# Mus musculus Chchd3, MICOS complex subunit Mic19 (entries 1 to 255 of 511)

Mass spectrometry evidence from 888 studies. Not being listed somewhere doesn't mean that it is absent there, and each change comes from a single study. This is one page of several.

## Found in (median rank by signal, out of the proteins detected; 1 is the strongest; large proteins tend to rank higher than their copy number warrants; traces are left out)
E0771 cells; rank 160 of 6000 (1 study)
gastric epithelial cells; rank 140 of 4400 (1 study)
left atrium; rank 180 of 5300 (2 studies, 130 to 230)
right ventricle; rank 180 of 4800 (4 studies, 140 to 250)
kidney tubules; rank 210 of 6100 (2 studies, 200 to 230)
right atrium; rank 210 of 5500 (2 studies, 140 to 270)
left ventricle; rank 210 of 4700 (6 studies, 150 to 260)
colon epithelium (Mus musculus with Citrobacter rodentium); rank 270 of 6300 (1 study)
Purkinje cells; rank 180 of 2600 (1 study)
heart; rank 220 of 3400 (38 studies, middle half 170 to 280)
heart left ventricle; rank 210 of 2500 (8 studies, middle half 200 to 270)
brown adipose tissue; rank 260 of 3800 (12 studies, middle half 220 to 300)
diaphragm; rank 320 of 6100 (1 study)
skeletal muscle fibers; rank 160 of 1500 (3 studies, 120 to 190)
late 2-cell embryo; rank 330 of 5200 (2 studies, 260 to 410)
circle of Willis; rank 300 of 4000 (1 study)
soleus muscle; rank 240 of 2700 (9 studies, middle half 190 to 360)
colon epithelial cells; rank 330 of 4700 (5 studies, 240 to 2000)
late 1-cell embryo; rank 350 of 5200 (2 studies, 270 to 420)
extensor digitorum longus muscle; rank 290 of 3400 (2 studies, 170 to 400)
spinal cord stem cell cultures; rank 350 of 4900 (1 study)
liver-recruited macrophages; rank 340 of 4600 (1 study)
heart infarct border zone; rank 270 of 2900 (1 study)
intestinal crypts; rank 310 of 3800 (2 studies, 240 to 380)
hepatoma cells; rank 510 of 8600 (1 study)
visceral adipose tissue; rank 450 of 6300 (2 studies, 420 to 480)
superior mesenteric artery; rank 280 of 2400 (1 study)
subcutaneous adipose tissue; rank 460 of 6200 (2 studies, 420 to 490)
adipose tissue; rank 470 of 6500 (1 study)
intestinal epithelial cells; rank 500 of 7300 (1 study)
intestine; rank 510 of 7600 (3 studies, 380 to 620)
hepatocytes; rank 370 of 3900 (5 studies, 160 to 750)
gastrocnemius muscle; rank 330 of 3100 (6 studies, 220 to 730)
Y1 cells; rank 350 of 3400 (1 study)
abscess interface (Mus musculus with Staphylococcus aureus); rank 290 of 2200 (1 study)
MII oocytes; rank 450 of 5200 (3 studies, 290 to 660)
skeletal muscle; rank 370 of 3200 (17 studies, middle half 300 to 430)
primary hepatocytes; rank 470 of 4900 (2 studies, 250 to 680)
pancreatic cancer cells; rank 570 of 7100 (1 study)
quadriceps muscle; rank 380 of 3100 (3 studies, 220 to 770)
stomach; rank 600 of 7700 (3 studies, 570 to 1300)
forebrain; rank 600 of 7600 (1 study)
primary neurons; rank 680 of 9200 (1 study)
muscle; rank 420 of 3500 (3 studies, 220 to 440)
kidney; rank 490 of 4600 (27 studies, middle half 410 to 680)
epididymal white adipose tissue; rank 510 of 4800 (5 studies, 340 to 840)
flexor digitorum brevis muscle; rank 300 of 1700 (1 study)
renal proximal tubule cells; rank 350 of 2000 (1 study)
hematopoietic progenitor cells; rank 630 of 6600 (1 study)
thoracic aorta; rank 700 of 7900 (1 study)
kidney cortex; rank 330 of 1700 (2 studies, 220 to 440)
mIMCD-3 cells; rank 560 of 5100 (2 studies, 520 to 610)
tibialis anterior muscle; rank 350 of 1900 (4 studies, 190 to 610)
small intestine epithelium; rank 530 of 4200 (2 studies, 460 to 600)
splenic red pulp macrophages; rank 650 of 6400 (1 study)
colon absorptive progenitor cells; rank 340 of 1600 (1 study)
colon enterocytes; rank 320 of 1500 (1 study)
astrocytes; rank 700 of 6800 (2 studies, 300 to 1100)
cancer-associated fibroblasts; rank 640 of 5500 (1 study)
cultured hippocampal neurons; rank 570 of 4400 (1 study)
brain endothelial cells; rank 520 of 3700 (6 studies, 320 to 930)
dorsal root ganglion; rank 770 of 7900 (3 studies, 700 to 790)
marginal zone B cells; rank 620 of 4900 (1 study)
cardiomyocytes; rank 350 of 1600 (4 studies, 160 to 380)
splenic marginal zone B cells; rank 620 of 4900 (1 study)
kidney abscess (Mus musculus with Staphylococcus aureus); rank 400 of 2100 (1 study)
blood basophils; rank 540 of 3700 (1 study)
colon crypt stem cells; rank 360 of 1600 (1 study)
kidney medullary cells; rank 580 of 4200 (1 study)
C2C12 myotubes; rank 560 of 3700 (4 studies, 490 to 1700)
forebrain excitatory neurons; rank 630 of 4700 (1 study)
triceps brachii muscle; rank 410 of 2000 (1 study)
8-cell embryo; rank 410 of 1900 (4 studies, 280 to 600)
morula; rank 460 of 2400 (4 studies, 320 to 630)
cerebellum; rank 560 of 3500 (12 studies, middle half 470 to 840)
kidney glomerulus; rank 890 of 8800 (1 study)
pancreatic islets; rank 710 of 5500 (7 studies, 200 to 850)
4-cell embryo; rank 400 of 1700 (4 studies, 280 to 460)
prefrontal cortex; rank 720 of 5600 (4 studies, 560 to 2200)
1-cell embryo; rank 430 of 2000 (2 studies, 410 to 450)
large intestine; rank 820 of 7300 (1 study)
J774A.1 cells; rank 750 of 5900 (1 study)
N9 microglia; rank 780 of 6300 (1 study)
glomerulus; rank 640 of 4200 (5 studies, 170 to 880)
pancreas; rank 830 of 7000 (3 studies, 770 to 1400)
hypothalamus; rank 700 of 5000 (8 studies, middle half 590 to 800)
cecal submucosal edema; rank 460 of 2100 (1 study)
sciatic nerve; rank 840 of 6700 (4 studies, 740 to 1600)
inhibitory forebrain neurons; rank 630 of 3800 (1 study)
alveolar type 2 cells; rank 630 of 3700 (1 study)
thymus; rank 920 of 7800 (3 studies, 810 to 1000)
submandibular gland; rank 640 of 3900 (1 study)
hematopoietic stem cells; rank 750 of 5100 (2 studies, 440 to 1100)
colon secretory progenitor cells; rank 350 of 1100 (1 study)
C2C12 cells; rank 900 of 7200 (1 study)
gonadal adipose tissue; rank 850 of 6400 (1 study)
EpH4 cells; rank 460 of 1800 (1 study)
macrophages; rank 800 of 5500 (2 studies, 500 to 1100)
muscle-tendon junction; rank 630 of 3400 (1 study)
cecum; rank 700 of 4200 (1 study)
cultured microglia; rank 920 of 7000 (1 study)
Neuro-2a cells; rank 790 of 5200 (4 studies, 370 to 1400)
osteoclasts; rank 640 of 3400 (1 study)
cortical astrocytes; rank 680 of 3900 (2 studies, 610 to 750)
γδT17 cells; rank 860 of 6100 (1 study)
distal colon; rank 860 of 6000 (1 study)
hippocampus; rank 720 of 4100 (46 studies, middle half 550 to 1000)
thalamus; rank 810 of 5200 (2 studies, 580 to 1000)
spinal cord; rank 640 of 3300 (5 studies, 420 to 1300)
subcutaneous white adipose tissue; rank 880 of 6100 (3 studies, 810 to 1400)
naive CD8+ T cells; rank 780 of 4700 (2 studies, 680 to 880)
gonadal white adipocytes; rank 990 of 7600 (1 study)
brain; rank 780 of 4700 (44 studies, middle half 560 to 1000)
Hoxb8-FL cells; rank 580 of 2600 (1 study)
2-cell embryo; rank 490 of 1800 (2 studies, 440 to 540)
blastocyst; rank 740 of 4200 (5 studies, 330 to 910)
spinal cord neural stem cells; rank 840 of 5400 (1 study)
brainstem; rank 820 of 5000 (2 studies, 660 to 980)
colonic mucus; rank 450 of 1500 (1 study)
RAW264.7 cells (Mus musculus with Streptococcus suis); rank 620 of 2800 (1 study)
liver; rank 800 of 4600 (92 studies, middle half 650 to 1000)
intestinal organoids; rank 800 of 4600 (3 studies, 610 to 1000)
intestinal smooth muscle; rank 370 of 960 (1 study)
striatum; rank 800 of 4600 (10 studies, middle half 520 to 950)
glomerular endothelial cells; rank 750 of 4000 (1 study)
Paneth cells (Mus musculus with Salmonella enterica); rank 800 of 4600 (1 study)
proximal colon; rank 920 of 5900 (1 study)
peritoneal macrophages; rank 980 of 6800 (1 study)
pancreatic beta cells; rank 620 of 2700 (2 studies, 150 to 1100)
dentate gyrus; rank 730 of 3800 (2 studies, 560 to 900)
germinal vesicle oocytes; rank 730 of 3800 (2 studies, 450 to 1000)
Paneth cells; rank 810 of 4600 (1 study)
CD4+ T cells; rank 940 of 6100 (9 studies, middle half 730 to 1200)
GT1-7 cells; rank 740 of 3700 (1 study)
cardiac endothelial cells; rank 560 of 2100 (1 study)
mesangial cells; rank 720 of 3500 (1 study)
NIH-3T3 cells; rank 840 of 4600 (8 studies, middle half 760 to 960)
NSC-34 cells; rank 980 of 6300 (1 study)
ventral tegmental area; rank 700 of 3200 (1 study)
sublingual gland; rank 780 of 3900 (1 study)
retina; rank 690 of 3100 (15 studies, middle half 570 to 1100)
BV-2 cells; rank 980 of 6000 (5 studies, 860 to 1300)
peritoneal mast cells; rank 870 of 4700 (1 study)
oocytes; rank 670 of 2800 (6 studies, 94 to 1500)
RAW264.7 cells; rank 880 of 4900 (5 studies, 300 to 1600)
full-grown oocytes; rank 720 of 3200 (2 studies, 390 to 1100)
cardiac outflow tract; rank 1000 of 6200 (1 study)
colon (Mus musculus with Citrobacter rodentium); rank 880 of 4700 (1 study)
cerebral cortex; rank 850 of 4400 (16 studies, middle half 680 to 1100)
cortical neurons; rank 930 of 5200 (8 studies, middle half 720 to 1200)
metaphase II oocytes; rank 530 of 1600 (1 study)
paw skin; rank 1100 of 6900 (2 studies, 1000 to 1100)
MutuDC cells; rank 1100 of 6400 (1 study)
podocytes; rank 970 of 5500 (2 studies, 770 to 1200)
mast cells; rank 1100 of 6600 (1 study)
frontal cortex; rank 860 of 4200 (3 studies, 440 to 1100)
cortical GFP-negative cells; rank 830 of 3900 (2 studies, 590 to 1100)
hippocampal CA pyramidal cell layer; rank 810 of 3800 (1 study)
KP-1 cells; rank 800 of 3600 (1 study)
hippocampal graft (Homo sapiens with Mus musculus); rank 1200 of 7600 (1 study)
fibroblasts; rank 1100 of 6400 (2 studies, 950 to 1200)
bone marrow-derived dendritic cells (Mus musculus with Murine coronavirus); rank 680 of 2600 (1 study)
ovary; rank 1200 of 6900 (2 studies, 990 to 1300)
pancreatic epithelial cells; rank 1000 of 5400 (1 study)
kidney (Mus musculus with Mouse kidney parvovirus); rank 640 of 2100 (1 study)
reprogrammed hepatocytes; rank 870 of 3800 (1 study)
bEnd.3 cells; rank 1000 of 5300 (2 studies, 880 to 1200)
AML12 cells; rank 900 of 4100 (3 studies, 750 to 1000)
small cell lung cancer cells; rank 1100 of 5700 (1 study)
lung tumor; rank 1000 of 5000 (2 studies, 840 to 1200)
aorta; rank 750 of 2800 (6 studies, 480 to 980)
B cells; rank 1100 of 6000 (3 studies, 590 to 3200)
activated splenocytes; rank 1000 of 5000 (1 study)
immortalized bone marrow-derived macrophages; rank 950 of 4400 (5 studies, 530 to 1500)
tenocytes; rank 1100 of 6200 (1 study)
muscle stem cells; rank 1100 of 5900 (2 studies, 640 to 1600)
mini-oocytes; rank 1100 of 6000 (1 study)
heart endothelial cells; rank 420 of 820 (1 study)
pulmonary artery smooth muscle cells; rank 680 of 2200 (1 study)
LM3 cells; rank 1100 of 5800 (1 study)
peritoneal exudate cells; rank 1000 of 4700 (1 study)
ileum; rank 880 of 3600 (2 studies, 540 to 1200)
lung adenocarcinoma cells; rank 1100 of 5500 (1 study)
lymph node fibroblastic reticular cells; rank 770 of 2800 (1 study)
B16 cells; rank 1100 of 5600 (1 study)
caudate putamen; rank 560 of 1500 (1 study)
microglia; rank 1100 of 5600 (8 studies, middle half 890 to 1300)
olfactory bulb; rank 1000 of 4800 (2 studies, 930 to 1100)
MEF cells; rank 1100 of 5100 (1 study)
spleen B cells; rank 1200 of 5900 (2 studies, 1100 to 1200)
sperm; rank 980 of 4200 (3 studies, 570 to 1500)
primary myoblasts; rank 1100 of 5000 (2 studies, 500 to 1600)
MC3T3 cells; rank 330 of 480 (1 study)
nucleus accumbens; rank 590 of 1500 (3 studies, 490 to 870)
ileum (Mus musculus with Schistosoma mansoni); rank 500 of 1100 (1 study)
bone marrow-derived dendritic cells; rank 820 of 2900 (2 studies, 550 to 1100)
dentate gyrus granule cell layer; rank 930 of 3700 (1 study)
leukemia stem cells; rank 1200 of 6100 (2 studies, 1100 to 1300)
induced regulatory T cells; rank 940 of 3800 (1 study)
CD8+ T cells; rank 1200 of 6500 (15 studies, middle half 850 to 1400)
medial forebrain bundle; rank 590 of 1500 (1 study)
Th17 cells; rank 1000 of 4600 (2 studies, 260 to 1800)
colon; rank 890 of 3300 (12 studies, middle half 680 to 1000)
Hepa 1-6 cells; rank 1200 of 6100 (2 studies, 760 to 1700)
pancreatic cancer organoids; rank 1100 of 5100 (1 study)
KPK cells; rank 960 of 3700 (1 study)
MIN6 cells; rank 1200 of 5600 (2 studies, 1100 to 1300)
jejunum; rank 960 of 3600 (3 studies, 700 to 1200)
Hoxb8-derived macrophages; rank 1100 of 5100 (2 studies, 920 to 1400)
hippocampal neurons; rank 1400 of 7300 (2 studies, 1300 to 1500)
natural killer cells; rank 1100 of 4600 (2 studies, 1000 to 1100)
CLU177 cells; rank 1000 of 4100 (1 study)
cortical cultures; rank 830 of 2700 (2 studies, 720 to 950)
suprachiasmatic nucleus; rank 620 of 1500 (1 study)
spermatogonia; rank 1300 of 5900 (2 studies, 1200 to 1400)
BMA3.1A7 cells; rank 1200 of 5500 (1 study)
spleen; rank 1300 of 6600 (11 studies, middle half 1100 to 1600)
B16-F10 cells; rank 1400 of 7400 (1 study)
embryo; rank 1200 of 5400 (2 studies, 880 to 1500)
embryonic fibroblasts; rank 1100 of 4800 (26 studies, middle half 940 to 1500)
cortex; rank 960 of 3400 (4 studies, 820 to 1300)
motor cortex; rank 750 of 2100 (1 study)
colon tuft cells; rank 480 of 830 (1 study)
lymph node T cells; rank 1400 of 7000 (1 study)
naive CD4+ T cells; rank 1000 of 3800 (3 studies, 600 to 1100)
neural stem cells; rank 1000 of 3600 (4 studies, 560 to 1400)
embryonic cerebral cortex; rank 1300 of 6200 (2 studies)
lung; rank 1200 of 5400 (20 studies, middle half 730 to 1600)
blood progenitor cells; rank 1500 of 8300 (1 study)
preCFU-E bone marrow progenitors; rank 1100 of 4400 (1 study)
prostate; rank 940 of 3100 (2 studies, 910 to 970)
cortico-hippocampal neurons; rank 1100 of 3800 (1 study)
reticulocytes; rank 770 of 2000 (1 study)
trachea; rank 620 of 1300 (1 study)
CGR8 cells; rank 1300 of 6000 (1 study)
Hoxb8 progenitor cells; rank 1200 of 4800 (1 study)
posterior presomitic mesoderm; rank 1500 of 7400 (1 study)
fetal liver HSPCs; rank 1100 of 3800 (1 study)
femur; rank 1400 of 6200 (1 study)
intestinal villus; rank 580 of 1000 (1 study)
pluripotent stem cells; rank 1500 of 7000 (1 study)
somites; rank 1600 of 7500 (1 study)
IMG microglial cells; rank 1600 of 7700 (2 studies, 1600 to 1700)
intestinal crypt (Paneth cell-enriched); rank 580 of 1000 (1 study)
embryonic stem cells; rank 1300 of 5000 (25 studies, middle half 1100 to 1800)
bone marrow; rank 1200 of 4400 (4 studies, 1000 to 1600)
immortalized macrophages; rank 1100 of 3400 (2 studies, 350 to 1800)
spermatocytes; rank 1600 of 7000 (1 study)
cerebral microvessels; rank 900 of 2300 (1 study)
cortical neurons (Mus musculus with West Nile virus); rank 1300 of 4800 (1 study)
glomeruli; rank 1900 of 9700 (1 study)
bone marrow-derived macrophages; rank 1400 of 5100 (11 studies, middle half 1100 to 1500)
iKras PDAC cells; rank 1400 of 5100 (1 study)
anterior presomitic mesoderm; rank 1700 of 7500 (1 study)
calvarial osteoblasts; rank 1300 of 4800 (1 study)